# SCYL1, N-terminal kinase-like protein, Sus scrofa

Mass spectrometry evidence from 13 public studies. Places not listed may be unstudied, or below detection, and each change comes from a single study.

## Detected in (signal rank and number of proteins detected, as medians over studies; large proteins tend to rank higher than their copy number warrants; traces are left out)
  IPEC-J2 cells	rank 850 of 2000 (1 study)
  IPEC-J2 cells (Sus scrofa with Salmonella enterica)	rank 1000 of 2100 (1 study)
  pancreas	rank 2200 of 6500 (2 studies, 2000 to 2300)
  pituitary gland	rank 2200 of 6400 (1 study)
  jejunum	rank 1600 of 3500 (1 study)
  anterior pituitary cells	rank 2400 of 6400 (1 study)
  granulosa cells	rank 1900 of 4300 (1 study)
  pancreatic ductal organoids	rank 3000 of 8300 (1 study)
  liver	rank 2800 of 5600 (1 study)
  caudate nucleus	rank 2700 of 5100 (1 study)
  cerebral cortex	rank 2700 of 4600 (1 study)
  endometrium	rank 3100 of 5100 (1 study)
  lung	rank 3600 of 6100 (1 study)
  left atrium	rank 3400 of 5200 (1 study)